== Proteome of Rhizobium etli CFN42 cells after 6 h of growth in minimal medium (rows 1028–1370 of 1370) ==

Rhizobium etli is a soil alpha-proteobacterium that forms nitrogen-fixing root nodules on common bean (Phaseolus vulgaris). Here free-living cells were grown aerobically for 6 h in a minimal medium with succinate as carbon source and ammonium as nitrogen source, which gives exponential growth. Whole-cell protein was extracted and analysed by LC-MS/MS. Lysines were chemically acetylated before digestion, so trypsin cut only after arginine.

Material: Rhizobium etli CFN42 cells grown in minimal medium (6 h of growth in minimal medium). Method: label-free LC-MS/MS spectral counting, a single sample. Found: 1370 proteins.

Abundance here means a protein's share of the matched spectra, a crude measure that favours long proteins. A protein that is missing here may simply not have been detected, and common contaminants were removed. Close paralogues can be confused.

DNA-binding transcriptional regulator NtrC (NXC12_CH03685): 320 ppm; VirB9 (virB9): 320 ppm; AMP-dependent synthetase/ligase protein (NXC12_CH03920): 320 ppm; Precorrin-8X methylmutase (cobH): 320 ppm; Transport permease protein (wzm): 320 ppm; Dipeptide ABC transporter substrate-binding protein (NXC12_CH04150): 320 ppm; Sugar ABC transporter ATP-binding protein (NXC12_CH03285): 320 ppm; Aldo/keto reductase protein (NXC12_CH02516): 320 ppm; Cell division protein ZapA (NXC12_CH03626): 320 ppm; 3-deoxy-D-manno-octulosonic acid transferase (NXC12_CH00864): 320 ppm; Hydroxypyruvate reductase (ttuD): 320 ppm.
histidine kinase (NXC12_CH00434): 320 ppm; 3-deoxy-manno-octulosonate cytidylyltransferase (kdsB): 320 ppm; diguanylate cyclase (A0A7W6ZD97): 320 ppm; 4-aminobutyrate aminotransferase (gabT): 320 ppm; RNA polymerase sigma-54 factor (rpoN-1): 320 ppm; GCN5-related N-acetyltransferase protein (NXC12_CH00249): 320 ppm; Serine-type D-Ala-D-Ala carboxypeptidase protein (NXC12_CH00965): 320 ppm; Oxidoreductase protein (NXC12_CH01571): 320 ppm; Hydroxypyruvate isomerase protein (NXC12_CH02408): 320 ppm; Glutamine--fructose-6-phosphate aminotransferase [isomerizing] (NXC12_CH03503): 320 ppm; Acriflavin resistance protein (NXC12_CH03829): 320 ppm.
RND family efflux transporter protein (NXC12_CH03830): 320 ppm; Acyl-CoA dehydrogenase protein (NXC12_CH04207): 320 ppm; Ferredoxin reductase MocF-like protein (NXC12_PC00461): 320 ppm; Methyl-accepting chemotaxis protein (NXC12_PE00431): 320 ppm; GntR family transcriptional regulator protein (NXC12_CH00499): 320 ppm; Methyl-accepting chemotaxis protein (NXC12_CH00567): 320 ppm; 6,7-dimethyl-8-ribityllumazine synthase (ribH-1): 320 ppm; Holliday junction branch migration complex subunit RuvB (ruvB): 320 ppm; HAD superfamily hydrolase protein (NXC12_CH01596): 320 ppm; ParB family chromosome partitioning protein (GGE46_005162): 320 ppm; TraB family protein (NXC12_CH04035): 320 ppm.
L-rhamnose isomerase/sugar isomerase (GGE46_004949): 320 ppm; tRNA/rRNA methyltransferase SpoU-like protein (NXC12_CH03464): 320 ppm; Short-chain dehydrogenase protein (NXC12_CH01356): 320 ppm; tRNA pseudouridine synthase B (truB): 320 ppm; Protein-L-isoaspartate O-methyltransferase (GGE46_001173): 320 ppm; Zn-dependent alcohol dehydrogenase GroES-like protein (NXC12_CH00492): 320 ppm; 2-octaprenyl-6-methoxyphenyl hydroxylase protein (NXC12_CH04134): 240 ppm; Flagellar motor protein MotB (motB): 240 ppm; GCN5-related N-acetyltransferase protein (NXC12_CH04227): 240 ppm; Methyl-accepting chemotaxis protein (NXC12_CH00999): 240 ppm; Metal-dependent phosphohydrolase HD domain-containing protein (NXC12_CH01447): 240 ppm.
Ribosomal RNA methyltransferase protein (NXC12_CH00316): 240 ppm; Flagellar motor switch protein FliM (fliM): 240 ppm; Conjugal transfer protein TrbF (trbF): 240 ppm; Dihydroxy-acid/6-phosphogluconate dehydratase protein (NXC12_PB00054): 240 ppm; Sugar ABC transporter ATP-binding protein (NXC12_PA00153): 240 ppm; N-acyltransferase family protein (NXC12_CH03755): 240 ppm; Uncharacterized protein (NXC12_CH03066): 240 ppm; High-affinity branched-chain amino acid ABC transporter ATP-binding protein LivG 2 (livG-2): 240 ppm; Hemerythrin-like domain-containing protein (NXC12_PE00797): 240 ppm; Cation efflux protein (NXC12_PC00225): 240 ppm; ornithine decarboxylase (NXC12_CH03769): 240 ppm.
Cold-shock protein (NXC12_CH01221): 240 ppm; Cation/H+ antiporter TrkA-N domain-containing protein (NXC12_CH00671): 240 ppm; Acetyltransferase component of pyruvate dehydrogenase complex (pdhC): 240 ppm; N-acetylmuramoyl-L-alanine amidase (NXC12_CH01705): 240 ppm; DUF3313 domain-containing protein (GGE46_000413): 240 ppm; Efflux pump membrane transporter (NXC12_CH03473): 240 ppm; DnaJ family heat shock protein (NXC12_CH00960): 240 ppm; Methyl-accepting chemotaxis protein (GGE46_001390): 240 ppm; RNA polymerase-binding transcription factor DksA (dksA): 240 ppm; Putative ABC transport system permease protein (GGE46_002025): 240 ppm; AAA domain-containing protein (NXC12_PA00092): 240 ppm.
Murein DD-endopeptidase MepM/ murein hydrolase activator NlpD (GGE46_001814): 240 ppm; histidine kinase (phoR): 240 ppm; DUF1217 domain-containing protein (NXC12_CH00917): 240 ppm; Ribose/galactose/methyl galactoside ABC transporter ATP-binding protein (NXC12_CH00649): 240 ppm; Metallophosphoesterase domain-containing protein (NXC12_CH00586): 240 ppm; GcrA family cell cycle regulator protein (NXC12_CH00550): 240 ppm; Glycosyltransferase family 1 protein (NXC12_CH04213): 240 ppm; Magnesium transporter CorA-like protein (NXC12_PE00410): 240 ppm; L,D-transpeptidase domain-containing protein (NXC12_CH02974): 240 ppm; TetR family transcriptional regulator protein (NXC12_CH00819): 240 ppm; Sn-glycerol-3-phosphate ABC transporter ATP-binding protein (NXC12_PE00911): 240 ppm.
Probable conjugal transfer protein TraG (traG): 240 ppm; Exopolysaccharide production negative regulator protein (GGE46_001187): 240 ppm; Nodulation factor ABC transporter ATP-binding protein NodI (nodI): 240 ppm; Transcriptional regulatory protein ChvI (GGE46_002251): 240 ppm; Amidohydrolase 2 family protein (NXC12_PC00449): 240 ppm; IclR family transcriptional regulator protein (NXC12_PB00186): 240 ppm; Diaminopimelate decarboxylase (lysA): 240 ppm; ABC-type transport auxiliary lipoprotein component domain-containing protein (NXC12_CH02396): 240 ppm; DinB family DNA damage-inducible protein (NXC12_CH01523): 240 ppm; Octaprenyl diphosphate synthase (ispB): 240 ppm; Sugar ABC transporter substrate-binding protein (NXC12_CH00076): 240 ppm.
23S rRNA (Cytosine1962-C5)-methyltransferase (GGE46_005797): 240 ppm; Small ribosomal subunit protein uS9 (rpsI): 240 ppm; Trehalose utilization protein (GGE46_004036): 240 ppm; UDP-N-acetylmuramoyl-tripeptide--D-alanyl-D-alanine ligase (murF): 240 ppm; DNA-binding transcriptional MerR regulator (GGE46_004626): 240 ppm; NAD(P)-dependent dehydrogenase (Short-subunit alcohol dehydrogenase family) (GGE46_004291): 240 ppm; Uncharacterized protein YecE (DUF72 family) (GGE46_000910): 240 ppm; ElaB/YqjD/DUF883 family membrane-anchored ribosome-binding protein (NXC12_CH03395): 240 ppm; cytochrome-c oxidase (fixN): 240 ppm; TetR family transcriptional regulator protein (NXC12_PE00548): 240 ppm; Methyltransferase protein (NXC12_PC00045): 240 ppm.
Nucleoside kinase (NXC12_PC00140): 240 ppm; Oxidoreductase protein (thuB-2): 240 ppm; 4-hydroxythreonine-4-phosphate dehydrogenase (pdxA-1): 240 ppm; Curved DNA-binding protein CbpA (cbpA): 240 ppm; Membrane protein insertase YidC (oxaA): 240 ppm; Lysylphosphatidylglycerol synthetase domain-containing protein (NXC12_CH03618): 240 ppm; Dipeptide ABC transporter substrate-binding protein (NXC12_CH02100): 240 ppm; Phenylalanine-4-hydroxylase (phhA): 240 ppm; RadC-like JAB domain-containing protein (NXC12_CH01936): 240 ppm; DNA-3-methyladenine glycosylase (tag): 240 ppm; peptidoglycan lytic exotransglycosylase (NXC12_CH00009): 240 ppm.
Ribosome maturation factor RimP (rimP): 240 ppm; Ribonuclease D (rnd): 240 ppm; tRNA pseudouridine synthase A (truA): 240 ppm; Chaperone protein DnaJ (dnaJ): 240 ppm; Precorrin-2 C20-methyltransferase (cobI): 240 ppm; Probable transcriptional regulatory protein NXC12_CH03606 (NXC12_CH03606): 240 ppm; Octanoyltransferase (lipB): 240 ppm; General L-amino acid ABC transporter permease protein AapQ (aapQ): 240 ppm; DNA replication and repair protein RecF (recF): 240 ppm; GntR family transcriptional regulator protein (NXC12_PE00109): 240 ppm; Glutaredoxin (grxC): 240 ppm.
Ribosomal protein L11 methyltransferase (prmA): 240 ppm; Cupin 2 domain-containing protein (NXC12_CH01649): 240 ppm; Transcription termination/antitermination protein NusG (nusG): 240 ppm; SCP-like extracellular protein (NXC12_CH00577): 240 ppm; Flagellum-specific ATP synthase (fliI): 240 ppm; Competence-damaged protein (NXC12_CH01835): 240 ppm; Endonuclease III family protein (NXC12_CH01664): 240 ppm; Enoyl-[acyl-carrier-protein] reductase (fabI-2): 240 ppm; Pyrroline-5-carboxylate reductase (proC): 240 ppm; Flagellin (flaC-1): 240 ppm; Response regulator CheY-like domain-containing protein (NXC12_CH00676): 240 ppm.
Ubiquinol oxidase polypeptide II (GGE46_005129): 240 ppm; sn-glycerol-3-phosphate-binding periplasmic protein UgpB (ugpB-3): 240 ppm; TctC family tripartite tricarboxylate transporter protein (NXC12_CH03558): 240 ppm; DUF2125 domain-containing protein (NXC12_CH03139): 240 ppm; Polyhydroxyalkanoate synthesis repressor PhaR (phaR): 240 ppm; Aminotransferase class1/class2 protein (NXC12_CH02811): 240 ppm; DUF1993 domain-containing protein (NXC12_CH04145): 240 ppm; Dipeptide ABC transporter substrate-binding protein DppA (dppA): 240 ppm; Multicopper oxidase protein (NXC12_CH02585): 240 ppm; Xylose transport system permease protein XylH (NXC12_CH03284): 240 ppm; chorismate mutase (GGE46_002043): 240 ppm.
Alcohol dehydrogenase 2 (NXC12_CH02976): 240 ppm; Sulfurtransferase TusA-like protein (NXC12_PE00808): 240 ppm; Transmembrane protein (NXC12_PC00018): 240 ppm; Multiple sugar transport system ATP-binding protein (GGE46_000945): 240 ppm; Oligopeptide ABC transporter ATP-binding protein (NXC12_PC00094): 240 ppm; Uncharacterized protein (GGE46_005195): 240 ppm; Flagellar biosynthesis regulatory protein FlaF (flaF): 240 ppm; Deoxyribonuclease TatD-related protein (NXC12_CH02199): 240 ppm; Chemotaxis signal transduction protein CheW 3 (cheW-3): 240 ppm; Uncharacterized protein (NXC12_CH01043): 240 ppm; Riboflavin synthase (ribE): 240 ppm.
Homoserine kinase (thrB): 240 ppm; YlxR domain-containing protein (GGE46_003452): 240 ppm; Glucokinase (glk): 240 ppm; Iron complex transport system substrate-binding protein (GGE46_000289): 240 ppm; Acid tolerance regulatory protein ActR (GGE46_002272): 240 ppm; ParB family chromosome partitioning protein (GGE46_005331): 240 ppm; Xylose isomerase domain-containing protein (NXC12_CH03784): 240 ppm; Uncharacterized protein (GGE46_000286): 240 ppm; Aldehyde dehydrogenase protein (NXC12_CH02977): 240 ppm; Lipopolysccharide assembly LptC-related protein (NXC12_CH00402): 240 ppm; Transposase (GGE46_006211): 240 ppm.
Pantothenate kinase (coaA): 240 ppm; DUF433 domain-containing protein (NXC12_PE00716): 240 ppm; Dipeptide ABC transporter substrate-binding protein (NXC12_PE00363): 240 ppm; Zn-dependent alcohol dehydrogenase GroES-like protein (NXC12_PE00011): 240 ppm; Aspartate/glutamate leucyltransferase (ate): 240 ppm; ABC transporter permease protein (NXC12_CH00185): 240 ppm; DNA-binding GntR family transcriptional regulator (GGE46_000871): 240 ppm; Glutaminase (glsA): 240 ppm; Acriflavin resistance protein (NXC12_PE00413): 240 ppm; Flp pilus assembly secretion protein CpaC 2 (cpaC-2): 240 ppm; MarR family transcriptional regulator protein (NXC12_CH03125): 240 ppm.
Peptidase T (pepT): 240 ppm; Glycoamylase family protein (NXC12_CH04222): 240 ppm; Sarcosine oxidase gamma subunit SoxG 1 (soxG-1): 240 ppm; Uncharacterized protein (NXC12_CH02196): 240 ppm; Membrane fusion protein (MFP) family protein (NXC12_CH03348): 240 ppm; Multidrug ABC transporter permease/ATP-binding protein (NXC12_CH03157): 240 ppm; Metal-dependent hydrolase protein (NXC12_CH02694): 240 ppm; DUF599 domain-containing protein (NXC12_CH02260): 240 ppm; Glutathione S-transferase protein (NXC12_CH01262): 240 ppm; TetR family transcriptional regulator protein (NXC12_CH00084): 240 ppm; DNA 3'-5' helicase (NXC12_CH00609): 240 ppm.
Urease-associated protein (NXC12_CH03431): 240 ppm; LacI family transcriptional regulator protein (NXC12_CH03093): 240 ppm; Bifunctional 2',3'-cyclic nucleotide 2'-phosphodiesterase/3'-nucleotidase (cpdB): 240 ppm; Dihydrodipicolinate synthetase-like protein (NXC12_PA00033): 240 ppm; Delta-aminolevulinic acid dehydratase (hemB): 240 ppm; Coenzyme A biosynthesis bifunctional protein CoaBC (coaBC): 240 ppm; Sensor histidine kinase protein (NXC12_CH01808): 240 ppm; Adenylyl cyclase CyaA (cyaA): 240 ppm; Alpha/beta hydrolase family protein (NXC12_CH01787): 240 ppm; Acetate kinase (ackA): 240 ppm; Choline sulfatase (betC): 240 ppm.
SGNH family esterase protein (NXC12_CH03700): 240 ppm; FGGY family carbohydrate kinase protein (NXC12_CH03818): 240 ppm; L-seryl-tRNA selenium transferase protein (NXC12_PC00356): 240 ppm; Tryptophan 2-monooxygenase (NXC12_PC00419): 240 ppm; Heparinase II/III-like protein (NXC12_CH04272): 240 ppm; Alanine racemase domain-containing protein (NXC12_PC00396): 240 ppm; Acetoacetyl-CoA synthetase protein (NXC12_CH00761): 240 ppm; Bifunctional uridylyltransferase/uridylyl-removing enzyme (glnD): 240 ppm; NTE family protein (GGE46_000805): 240 ppm; NAD-dependent nucleoside-diphosphate-sugar epimerase protein (NXC12_CH01060): 240 ppm; 3-hydroxyisobutyryl-CoA hydrolase (GGE46_001728): 240 ppm.
YcaO-like protein (NXC12_PC00453): 240 ppm; tRNA uridine(34) hydroxylase (trhO): 240 ppm; Ribonuclease 3 (rnc): 240 ppm; Electron transfer flavoprotein-ubiquinone oxidoreductase (etf): 240 ppm; Formiminoglutamase (GGE46_005080): 240 ppm; FAD dependent pyridine nucleotide-disulfide oxidoreductase protein (NXC12_PC00233): 240 ppm; LacI family trehalose/maltose transcription regulator protein (thuR): 240 ppm; Aldo/keto reductase protein (NXC12_CH00265): 240 ppm; NADH dehydrogenase domain-containing protein (NXC12_CH01919): 240 ppm; DNA polymerase III delta' subunit (holB): 240 ppm; histidine kinase (NXC12_CH00661): 240 ppm.
VOC domain-containing protein (A0A7W6Y5G1): 240 ppm; Nitrilotriacetate monooxygenase component A protein (NXC12_PA00127): 240 ppm; Oxidoreductase protein (NXC12_CH01800): 240 ppm; ATP-dependent DNA helicase RecG (recG): 240 ppm; Cysteine desulfurase (csd): 240 ppm; NUDIX hydrolase domain-containing protein (NXC12_CH03174): 240 ppm; Concanavalin A-like lectin/glucanase family protein (NXC12_PC00351): 240 ppm; NMT1/THI5 like domain-containing protein (NXC12_CH01865): 240 ppm; GntR family transcriptional regulator protein (NXC12_CH02099): 240 ppm; glutathione-specific gamma-glutamylcyclotransferase (NXC12_CH03955): 240 ppm; Queuine tRNA-ribosyltransferase (tgt): 240 ppm.
Putative pyruvate, phosphate dikinase regulatory protein (NXC12_CH00001): 240 ppm; Pentapeptide repeat-containing protein (NXC12_CH01283): 240 ppm; Ribonuclease D protein (NXC12_CH00098): 240 ppm; Gamma-aminobutyraldehyde dehydrogenase (prr): 240 ppm; TetR family transcriptional regulator RutR (rutR): 240 ppm; Sugar ABC transporter substrate-binding protein (NXC12_CH00085): 240 ppm; Histidinol-phosphate aminotransferase (hisC-2): 240 ppm; 3'(2'),5'-bisphosphate nucleotidase CysQ (cysQ-1): 240 ppm; HAMP linker domain-containing protein (NXC12_CH02723): 240 ppm; Cytochrome P450 protein (NXC12_CH00052): 240 ppm; FAD dependent oxidoreductase protein (NXC12_CH02947): 240 ppm.
Heat shock protein DnaJ-like protein (NXC12_CH04065): 240 ppm; SpoVR family sporulation protein (NXC12_CH02899): 240 ppm; NAD kinase (ppnK): 240 ppm; Molybdenum cofactor biosynthesis protein B (moaB): 240 ppm; Shikimate dehydrogenase (NADP(+)) (aroE-1): 240 ppm; HIT family hydrolase domain-containing protein (NXC12_CH00134): 240 ppm; Uncharacterized protein involved in outer membrane biogenesis (GGE46_000171): 240 ppm; CRP-like cAMP-binding protein (GGE46_005125): 240 ppm; TolB-like protein (NXC12_CH02423): 240 ppm; N-acetylmuramoyl-L-alanine amidase (NXC12_CH02950): 240 ppm; Cytochrome-c-type biogenesis protein CcmI/CycH 1 (ccmI-1): 240 ppm.
Glutathione S-transferase protein (NXC12_CH02478): 240 ppm; Thioredoxin-like protein (NXC12_CH02628): 240 ppm; AFG1-family ATPase protein (NXC12_CH04048): 240 ppm; Ribose transport system ATP-binding protein (GGE46_005701): 240 ppm; diguanylate cyclase (GGE46_000618): 240 ppm; Tyrosine recombinase XerD (xerD): 240 ppm; NLPE1 (nlpE1): 240 ppm; LpeA (lpeA): 240 ppm; beta-N-acetylhexosaminidase (NXC12_PC00407): 240 ppm; D-2-hydroxyacid dehydrogenase protein (NXC12_PA00150): 240 ppm; Polysaccharide biosynthesis protein (NXC12_CH04212): 240 ppm.
Glycosyltransferase family 2 protein (NXC12_CH03339): 240 ppm; Proline/glycine betaine ABC transporter substrate-binding protein (NXC12_CH02561): 240 ppm; Sugar ABC transporter ATP-binding protein (NXC12_CH02127): 240 ppm; AMP nucleosidase (NXC12_CH00421): 240 ppm; Precorrin-6Y C5,15-methyltransferase (Decarboxylating) (cobL): 240 ppm; Short-chain dehydrogenase protein (NXC12_PC00401): 240 ppm; Metallophosphoesterase domain-containing protein (NXC12_CH03487): 240 ppm; Pyridoxamine 5'-phosphate oxidase-like protein (NXC12_CH02442): 240 ppm; Uncharacterized protein (NXC12_CH02017): 240 ppm; Dihydrofolate reductase-like protein (NXC12_CH00588): 240 ppm; Acetyltransferase-like isoleucine patch superfamily enzyme (GGE46_004573): 240 ppm.
UPF0262 protein NXC12_CH00619 (NXC12_CH00619): 240 ppm; Flagellar M-ring protein (fliF): 240 ppm; HTH-type transcriptional regulator TtuA (NXC12_CH01168): 240 ppm; Oxidoreductase protein (NXC12_CH01395): 240 ppm; Xylose isomerase domain-containing protein (NXC12_PE00910): 240 ppm; D-2-hydroxyacid dehydrogenase protein (NXC12_PE00518): 240 ppm; Phospholipid/glycerol acyltransferase protein (NXC12_CH03954): 240 ppm; HTH-type transcriptional regulator TtuA (NXC12_CH03476): 240 ppm; Ureidoglycolate lyase (allA): 240 ppm; Response regulator CheY-like domain-containing protein (NXC12_CH02593): 240 ppm; Glutamate racemase (murI): 240 ppm.
Competence-damage inducible CinA family protein (NXC12_CH02038): 240 ppm; Glyoxalase/bleomycin resistance protein/dioxygenase family protein (NXC12_CH01380): 240 ppm; GCN5-related N-acetyltransferase protein (NXC12_CH01263): 240 ppm; Thioredoxin-like protein (NXC12_PC00068): 240 ppm; DeoR family transcriptional regulator protein (NXC12_PA00082): 240 ppm; Sn-glycerol-3-phosphate ABC transporter ATP-binding protein (NXC12_PA00022): 240 ppm; Homoserine O-acetyltransferase (metA): 240 ppm; Sugar ABC transporter ATP-binding protein (NXC12_CH03296): 240 ppm; Short-chain dehydrogenase protein (NXC12_CH03845): 240 ppm; Transmembrane protein (NXC12_CH02348): 240 ppm; Glucose-methanol-choline oxidoreductase protein (NXC12_CH01799): 240 ppm.
LysR family nod box-dependent transcriptional activator (GGE46_006150): 240 ppm; N-carbamoyl-L-amino acid hydrolase (amaB): 240 ppm; Acetyl-CoA C-acetyltransferase (fadA): 240 ppm; 3-deoxy-manno-octulosonate cytidylyltransferase (NXC12_CH03108): 240 ppm; Lrp/AsnC family leucine-responsive transcriptional regulator (GGE46_003668): 240 ppm; Transcriptional regulator NanR (nanR): 240 ppm; threonine-phosphate decarboxylase (cobC): 240 ppm; rRNA methyltransferase RsmD (rsmD): 240 ppm; Short-chain dehydrogenase protein (NXC12_PC00447): 240 ppm; Outer membrane lipoprotein carrier protein LolA (NXC12_CH04129): 240 ppm; Heat-inducible transcription repressor HrcA (hrcA): 240 ppm.
histidine kinase (ntrB): 240 ppm; Dihydrofolate reductase-like protein (NXC12_CH02650): 240 ppm; Uncharacterized protein (NXC12_CH01986): 240 ppm; Lectin-like protein BA14k (NXC12_CH00922): 240 ppm; Ribosomal-protein-alanine N-acetyltransferase (GGE46_001330): 240 ppm; Acetyl-coenzyme A carboxylase carboxyl transferase subunit alpha (accA): 240 ppm; Uncharacterized membrane protein YebE (DUF533 family) (GGE46_002974): 240 ppm; histidine kinase (NXC12_CH03749): 240 ppm; Chaperonin GroEL (groEL-2): 240 ppm; Hippurate hydrolase protein (NXC12_CH03983): 240 ppm; LacI family transcriptional regulator protein (NXC12_CH03270): 240 ppm.
Thioredoxin peroxidase (NXC12_CH01872): 240 ppm; Chitooligosaccharide deacetylase (GGE46_004147): 240 ppm; Integration host factor subunit beta (ihfB): 240 ppm; Ribosomal RNA small subunit methyltransferase H (rsmH): 240 ppm; L-lactate dehydrogenase (Cytochrome) 2 (lldD-2): 240 ppm; Aldo/keto reductase protein (NXC12_CH02870): 240 ppm; ATP-binding protein (NXC12_CH02004): 240 ppm; histidine kinase (phoQ): 240 ppm; 3,5/4-trihydroxycyclohexane-1,2-dione hydrolase (iolD): 240 ppm; SAM-dependent methyltransferase protein (NXC12_CH01146): 240 ppm; Glutathione S-transferase protein (NXC12_PC00217): 240 ppm.
Lytic murein transglycosylase-related protein (NXC12_CH04265): 240 ppm; Nodulation efficiency NfeD-like protein (NXC12_CH03695): 240 ppm; Dihydrofolate reductase (folA): 240 ppm; Fe-S cluster assembly protein SufB (GGE46_000737): 240 ppm; Sec-independent protein translocase protein TatB (tatB): 240 ppm; Protein-export membrane protein SecG (NXC12_CH02230): 240 ppm; GCN5-related N-acetyltransferase protein (NXC12_CH02175): 240 ppm; Acetate CoA-transferase YdiF (NXC12_CH01791): 240 ppm; LuxR family transcriptional regulator protein (NXC12_CH00877): 240 ppm; DUF2948 family protein (NXC12_CH00617): 240 ppm; Sugar phosphate isomerase/epimerase (GGE46_004565): 240 ppm.
3-phosphoshikimate 1-carboxyvinyltransferase (aroA): 240 ppm; Dipeptide ABC transporter ATP-binding protein (NXC12_CH04153): 240 ppm.